# Homo sapiens JUNB (Transcription factor JunB) [P17275] (entries 1 to 225 of 450)

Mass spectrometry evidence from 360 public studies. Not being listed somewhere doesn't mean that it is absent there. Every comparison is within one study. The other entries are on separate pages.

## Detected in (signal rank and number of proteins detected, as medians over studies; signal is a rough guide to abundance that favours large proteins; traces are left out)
• cartilage chondrocytes; no. 610 of 3100 (1 study)
• lymphoma cell lines; no. 1100 of 9100 (1 study)
• K029A cells; no. 1000 of 6300 (1 study)
• PEO1 cells; no. 1200 of 6300 (1 study)
• SeAx cells; no. 940 of 3500 (1 study)
• A431 cells; no. 1500 of 7900 (3 studies, 1400 to 2200)
• T cells; no. 1100 of 4000 (3 studies, 840 to 2300)
• N/TERT-1 keratinocytes; no. 1600 of 6900 (1 study)
• HLE-B3 cells; no. 1300 of 4600 (1 study)
• NCI-H292 cells; no. 1500 of 6000 (1 study)
• monocytes; no. 1200 of 3900 (1 study)
• HaCaT cells (Homo sapiens with Human alphaherpesvirus 1); no. 1500 of 5800 (1 study)
• SK-OV-3 cells; no. 1100 of 2800 (2 studies, 690 to 1400)
• SCC-25 cells; no. 1100 of 3300 (1 study)
• KYSE-270 cells; no. 1900 of 8300 (1 study)
• H1975 cells; no. 1300 of 3000 (1 study)
• CD8+ CAR-T cells; no. 1900 of 6400 (1 study)
• OECM-1 cells; no. 2000 of 6700 (1 study)
• H441 cells; no. 2300 of 7700 (2 studies, 2200 to 2300)
• LP-1 cells; no. 2400 of 8100 (1 study)
• HGEK-16 gingival keratinocytes (Homo sapiens with Aggregatibacter actinomycetemcomitans); no. 1500 of 3300 (1 study)
• HaCaT cells; no. 2000 of 5800 (5 studies, 1400 to 3500)
• HGEK-16 gingival keratinocytes (Homo sapiens with Aggregatibacter aphrophilus); no. 1500 of 3300 (1 study)
• luminal progenitor cells; no. 2100 of 5800 (1 study)
• SF188 cells; no. 1500 of 2800 (1 study)
• CD4+ CAR-T cells; no. 2000 of 5100 (1 study)
• HGEK-16 gingival keratinocytes (Homo sapiens with Aggregatibacter aphrophilus with Aggregatibacter actinomycetemcomitans); no. 1600 of 3300 (1 study)
• soleus muscle; no. 2200 of 5800 (1 study)
• kidney; no. 1600 of 3200 (1 study)
• CuFi-5 cells; no. 1800 of 3700 (1 study)
• Hs 578T cells; no. 2200 of 5800 (1 study)
• OKF6/TERT1 cells; no. 2000 of 4100 (1 study)
• SiHa cells (Homo sapiens with Human papillomavirus type 16); no. 1900 of 3900 (1 study)
• monocyte-derived macrophages; no. 2400 of 5800 (3 studies, 1800 to 4400)
• HSC-6 cells; no. 1800 of 3200 (1 study)
• U1 cells (Homo sapiens with Human immunodeficiency virus 1); no. 2500 of 6400 (1 study)
• 1321N1 cells; no. 3300 of 11000 (1 study)
• A431/CCKBR cells; no. 1900 of 3500 (1 study)
• granulosa cells; no. 2400 of 5700 (1 study)
• HGEK-16 gingival keratinocytes; no. 1800 of 3100 (1 study)
• articular chondrocytes; no. 2800 of 7200 (1 study)
• DKFZ-BT40 cells; no. 2500 of 5600 (1 study)
• EBC-1 cells; no. 2300 of 5000 (2 studies, 1600 to 3000)
• KM12L4a cells; no. 2500 of 5600 (1 study)
• skin organoid epidermis; no. 2800 of 7100 (1 study)
• HCT-15 cells; no. 2500 of 5900 (2 studies, 1600 to 3400)
• HMy2.C1R cells; no. 2900 of 7700 (1 study)
• THP-1 macrophages; no. 2500 of 5500 (3 studies, 2100 to 2800)
• pancreatic islets; no. 2200 of 4100 (2 studies, 2000 to 2400)
• AC16 cells (Homo sapiens with Severe acute respiratory syndrome coronavirus 2); no. 2200 of 4400 (1 study)
• MCF10A cells; no. 2900 of 7300 (4 studies, 2700 to 4700)
• H4 neuroglioma cells; no. 2000 of 3500 (1 study)
• HBEC3-KT cells; no. 2300 of 4600 (1 study)
• skin; no. 2000 of 3400 (1 study)
• A375 cells; no. 2700 of 6100 (11 studies, middle half 2600 to 3200)
• T24 cells; no. 2600 of 5700 (1 study)
• TIG-3 cells; no. 2900 of 6700 (1 study)
• SK-N-SH cells (Homo sapiens with Severe acute respiratory syndrome coronavirus 2); no. 2400 of 4600 (1 study)
• SCaBER cells; no. 2600 of 5400 (1 study)
• iPSC-derived macrophages; no. 3000 of 7200 (2 studies, 2500 to 3600)
• pericytes (Homo sapiens with Severe acute respiratory syndrome coronavirus 2); no. 2900 of 6500 (1 study)
• MDA-MB-231 cells; no. 2900 of 6500 (12 studies, middle half 2600 to 3700)
• monocyte-derived mature dendritic cells (Homo sapiens with Human alphaherpesvirus 2); no. 2200 of 3900 (1 study)
• H460 cells; no. 2000 of 3000 (1 study)
• SNU-C5 cells (Homo sapiens with Escherichia coli); no. 3500 of 9100 (1 study)
• A549 cells (Homo sapiens with Influenza A virus); no. 3400 of 8600 (3 studies, 2800 to 3800)
• SCC61 cells; no. 2100 of 3300 (1 study)
• NCI-H1568 cells; no. 3100 of 7200 (1 study)
• HT-1080 cells; no. 3400 of 8200 (3 studies, 2700 to 5400)
• epidermis of skin equivalent; no. 2300 of 3700 (1 study)
• pericytes (Homo sapiens with Human immunodeficiency virus 1 with Severe acute respiratory syndrome coronavirus 2); no. 3100 of 6500 (1 study)
• stratum corneum; no. 2300 of 3500 (1 study)
• peripheral blood mononuclear cells; no. 3000 of 5900 (1 study)
• mature monocyte-derived dendritic cells (Homo sapiens with human herpesvirus 2); no. 2400 of 3800 (1 study)
• SW48 cells; no. 2300 of 3400 (1 study)
• HCT116 cells; no. 3200 of 6700 (16 studies, middle half 2800 to 3600)
• PC-3 cells; no. 3200 of 6900 (7 studies, 1700 to 4100)
• HL-60 cells; no. 2900 of 5600 (2 studies, 2300 to 3600)
• MD55A3 cells; no. 3400 of 7700 (1 study)
• organotypic epidermis; no. 3200 of 6700 (1 study)
• monocyte-derived mature dendritic cells; no. 2400 of 3800 (1 study)
• monocyte-derived mature dendritic cells (Homo sapiens with Human alphaherpesvirus 1); no. 2400 of 3900 (1 study)
• mature monocyte-derived dendritic cells (Homo sapiens with human herpesvirus 1); no. 2400 of 3800 (1 study)
• SUM159PT cells; no. 3100 of 6000 (4 studies, 2200 to 3600)
• CD4+ T cells; no. 3500 of 7700 (2 studies, 2500 to 4500)
• Hep3B2.1-7 cells; no. 3200 of 6600 (1 study)
• fibroblasts (Homo sapiens with human cytomegalovirus); no. 3200 of 6600 (1 study)
• intermediate monocytes; no. 2600 of 4100 (1 study)
• iPSC-derived retinal pigment epithelium; no. 3500 of 7600 (1 study)
• THP-1 cells; no. 3000 of 5500 (2 studies, 2600 to 3400)
• NCI-H1975 cells; no. 3600 of 7900 (1 study)
• mesenchymal stem cells; no. 3400 of 7200 (2 studies, 2400 to 4400)
• A375R cells; no. 3000 of 5600 (1 study)
• pancreatic cancer cell lines; no. 2400 of 3500 (1 study)
• MCF-7 cells; no. 3600 of 7600 (10 studies, middle half 2600 to 4300)
• QH cells; no. 2400 of 3500 (1 study)
• gastric cancer cell lines; no. 3600 of 7500 (1 study)
• Calu-3 cells (Homo sapiens with Severe acute respiratory syndrome coronavirus 2); no. 3600 of 7400 (3 studies, 3500 to 4300)
• BJ-5ta cells; no. 3300 of 6400 (1 study)
• LM3 cells; no. 3000 of 5300 (1 study)
• lung tumor; no. 3400 of 6800 (2 studies)
• OE33 cells; no. 2800 of 4600 (2 studies, 1900 to 3700)
• RPTEC/TERT1 cells; no. 2600 of 4000 (1 study)
• Calu-3 cells; no. 3600 of 7400 (2 studies, 3500 to 3800)
• 22Rv1 cells; no. 3300 of 6100 (2 studies, 3100 to 3500)
• U2OS cells; no. 3700 of 7800 (6 studies, 3500 to 6500)
• BT-20 cells; no. 3800 of 8100 (1 study)
• KM12 cells; no. 3500 of 6700 (1 study)
• SNU-C5 cells; no. 3800 of 8000 (1 study)
• mature monocyte-derived dendritic cells; no. 2600 of 3800 (1 study)
• colon cancer cells; no. 3400 of 6100 (1 study)
• foreskin fibroblasts; no. 3700 of 7200 (1 study)
• MCF7 and T47D cells; no. 3700 of 7400 (1 study)
• HPAC cells; no. 3400 of 6100 (1 study)
• RKO cells; no. 3700 of 7300 (3 studies, 3300 to 4300)
• SKOV3-IP1 cells; no. 3500 of 6300 (1 study)
• 143B cells; no. 3000 of 4500 (1 study)
• OPM-2 cells; no. 4000 of 8100 (1 study)
• dermal fibroblasts; no. 3400 of 5800 (3 studies, 2500 to 3800)
• prostate cancer cells; no. 3400 of 5800 (2 studies, 940 to 5800)
• giant cell tumor of bone cells; no. 3800 of 7000 (1 study)
• DKFZ-BT66 cells; no. 3400 of 5700 (1 study)
• head and neck squamous cell carcinoma tumor; no. 4300 of 9200 (1 study)
• A549 cells (Homo sapiens with Severe acute respiratory syndrome coronavirus 2); no. 3500 of 6000 (2 studies, 2700 to 4400)
• low-grade serous ovarian carcinoma cell lines; no. 3400 of 5500 (1 study)
• BT-549 cells; no. 3800 of 7000 (1 study)
• proximal tubular epithelial cells; no. 3700 of 6400 (1 study)
• EGI-1 cells; no. 3500 of 5800 (1 study)
• bronchial epithelial cells (Homo sapiens with Severe acute respiratory syndrome coronavirus 2); no. 3400 of 5400 (1 study)
• osteosarcoma cells; no. 3900 of 7100 (1 study)
• fibroblasts (Homo sapiens with Human betaherpesvirus 5); no. 3800 of 6900 (1 study)
• esophagus; no. 3200 of 4700 (2 studies, 2300 to 4100)
• LS180 cells; no. 4900 of 11000 (1 study)
• MDA-MB-468 cells; no. 4400 of 8800 (2 studies, 3700 to 5100)
• metastatic pancreatic ductal adenocarcinoma tumor; no. 3900 of 7000 (1 study)
• SEM cells; no. 4200 of 8100 (1 study)
• Huh7 cells; no. 4100 of 7800 (4 studies, 2700 to 6100)
• Ramos cells; no. 3900 of 6800 (1 study)
• cancer cell lines; no. 4000 of 6900 (2 studies, 3700 to 4300)
• HFFF-TERT fibroblasts (Homo sapiens with human cytomegalovirus); no. 4100 of 7300 (1 study)
• A-498 cells; no. 4100 of 7400 (1 study)
• bone marrow mesenchymal stem cells; no. 4000 of 7100 (1 study)
• HFFF-TERT fibroblasts (Homo sapiens with Human betaherpesvirus 5); no. 4000 of 7000 (2 studies, 2800 to 5200)
• SW620 cells; no. 4000 of 6800 (2 studies, 3600 to 4400)
• cancer-associated fibroblasts; no. 3800 of 6400 (1 study)
• MFM223 and MDA-MB-231 cells; no. 4000 of 6900 (1 study)
• Flp-In T-REx 293 cells; no. 4400 of 8300 (1 study)
• THP-1 macrophages (Homo sapiens with Vaccinia virus); no. 4100 of 7200 (1 study)
• NCI-H2030 cells; no. 3700 of 5600 (2 studies, 3300 to 4000)
• urothelial cells; no. 4200 of 7500 (1 study)
• craniopharyngioma; no. 3500 of 5300 (1 study)
• HT-29 cells; no. 4100 of 7100 (4 studies, 2300 to 6600)
• A549 cells; no. 4300 of 7500 (13 studies, middle half 3400 to 4700)
• bronchial epithelial cells (Homo sapiens with Severe acute respiratory syndrome-related coronavirus); no. 3700 of 5400 (1 study)
• MRC-5 cells (Homo sapiens with Simian adenovirus Y25 with Severe acute respiratory syndrome coronavirus 2); no. 3800 of 5900 (1 study)
• U937 cells; no. 4100 of 6800 (2 studies, 3300 to 4900)
• OVCAR-8 cells; no. 4000 of 6300 (2 studies)
• OV231 cells; no. 4200 of 7200 (1 study)
• HepG2 cells; no. 4000 of 6500 (2 studies, 2500 to 5500)
• SU.86.86 cells; no. 4400 of 7900 (1 study)
• CD34+ hematopoietic stem/progenitor cells; no. 4200 of 7000 (1 study)
• cholangiocytes; no. 4300 of 7500 (1 study)
• MRC-5 cells; no. 3900 of 5900 (1 study)
• SK-MEL-2 cells; no. 4500 of 8000 (1 study)
• A549 cells (Homo sapiens with Influenza B virus); no. 3700 of 5300 (1 study)
• pericytes; no. 4100 of 6500 (1 study)
• urothelial cells (Homo sapiens with BK polyomavirus); no. 4400 of 7500 (1 study)
• RPMI-8226 cells; no. 4000 of 6200 (2 studies, 3300 to 4800)
• LX-2 cells; no. 4400 of 7300 (2 studies, 4100 to 4700)
• microglia; no. 4400 of 7200 (1 study)
• K562 cells; no. 4500 of 7500 (7 studies, 2700 to 5400)
• Mast97 cells; no. 4900 of 8700 (1 study)
• SD-1 cells; no. 4000 of 5700 (1 study)
• DLD-1 cells; no. 4300 of 6600 (3 studies, 1500 to 5200)
• jejunal enteroids; no. 4300 of 6700 (1 study)
• OCI-AML5 cells; no. 4100 of 5900 (1 study)
• MM6 cells; no. 4100 of 5900 (1 study)
• A2780 cells; no. 4600 of 7300 (1 study)
• MV4-11 cells; no. 4600 of 7400 (3 studies, 4200 to 5600)
• MIA PaCa-2 cells; no. 4800 of 7800 (2 studies, 4500 to 5000)
• colon organoids; no. 4700 of 7400 (1 study)
• LPS141 cells; no. 4500 of 6600 (1 study)
• fibroblasts; no. 4600 of 7200 (2 studies, 4600 to 4700)
• SW1990 cells; no. 4600 of 7000 (1 study)
• SK-MEL-147 cells; no. 4900 of 8000 (1 study)
• pancreas; no. 4400 of 6400 (1 study)
• Jurkat cells; no. 4600 of 7000 (2 studies, 4100 to 5200)
• OV81.2 cells; no. 4700 of 7200 (1 study)
• kidney tubular epithelial cells; no. 5400 of 9200 (1 study)
• BE(2)-C cells; no. 4800 of 7400 (1 study)
• SW480 cells; no. 5200 of 8500 (1 study)
• AsPC-1 cells; no. 4600 of 6700 (1 study)
• SNU-423 cells; no. 4600 of 6600 (1 study)
• ovarian tumor; no. 4800 of 7300 (1 study)
• cultured breast cell line; no. 4700 of 6900 (1 study)
• HEK293 Flp-In cells; no. 5200 of 8400 (1 study)
• SH-SY5Y cells; no. 5400 of 9000 (4 studies, 5000 to 5800)
• leukemic stem/progenitor cells; no. 5000 of 7800 (1 study)
• 1BR3-hTERT cells; no. 4900 of 7400 (1 study)
• BLM cells; no. 5000 of 7700 (1 study)
• DAOY cells; no. 4800 of 7000 (1 study)
• KBM-7 cells; no. 5000 of 7500 (1 study)
• SK-MEL-28 cells; no. 6000 of 11000 (1 study)
• RC-K8 cells; no. 5200 of 7800 (1 study)
• SW1463 cells; no. 5400 of 8600 (1 study)
• WM239A cells; no. 4900 of 7200 (1 study)
• NCI-H929 cells; no. 5400 of 8500 (1 study)
• PANC-1 cells; no. 5200 of 7800 (1 study)
• PSN1 cells; no. 5600 of 8900 (1 study)
• ARPE-19 cells; no. 5500 of 8300 (1 study)
• KCNR cells; no. 5700 of 8700 (1 study)
• LS1034 cells; no. 5500 of 7900 (1 study)
• OCI-Ly1 cells; no. 5500 of 7900 (1 study)
• cultured cancer cells; no. 5700 of 8300 (1 study)
• colorectal tumor; no. 6300 of 10000 (1 study)
• JJN-3 cells; no. 5800 of 8400 (1 study)
• MAST109 cells; no. 5900 of 8700 (1 study)
• Merkel cell carcinoma xenograft tumor (Homo sapiens with Mus musculus); no. 7400 of 11000 (1 study)
• HEK293 cells; no. 7500 of 11000 (1 study)

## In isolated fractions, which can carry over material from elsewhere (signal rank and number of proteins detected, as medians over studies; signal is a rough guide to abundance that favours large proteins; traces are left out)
• glioblastoma cells, mitochondria-associated membranes; no. 1700 of 7500 (1 study)
• fibroblasts, nucleus (Homo sapiens with Murine respirovirus); no. 1900 of 6600 (1 study)

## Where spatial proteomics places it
• nucleus; NCI-H1568 cells, NCI-H1975 cells, NCI-H2009 cells, U2OS cells
• nucleus, including speckles; HCC827 cells, MCF7 cells, NCI-H322 cells, U251 cells
• chromatin; U2OS cells, A549 cells

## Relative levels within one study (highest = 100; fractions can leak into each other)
• upper aerodigestive tract cancer cell lines 100, stomach cancer cell lines 86, autonomic ganglia cancer cell lines 84, urinary tract cancer cells 78, down to soft tissue cancer cell lines 25